Oryza sativa OsJ_24922 – SUMO-activating enzyme subunit

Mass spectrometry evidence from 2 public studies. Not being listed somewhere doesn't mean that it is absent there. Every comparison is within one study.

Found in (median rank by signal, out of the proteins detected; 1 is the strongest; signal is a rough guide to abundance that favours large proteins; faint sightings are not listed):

* leaf — #1400 of 7700 (2 studies, 1300 to 1500)
* seed — #2200 of 6000 (1 study)

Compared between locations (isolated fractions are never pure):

* seed vs leaf, in Oryza sativa: 1.9× lower (n=3)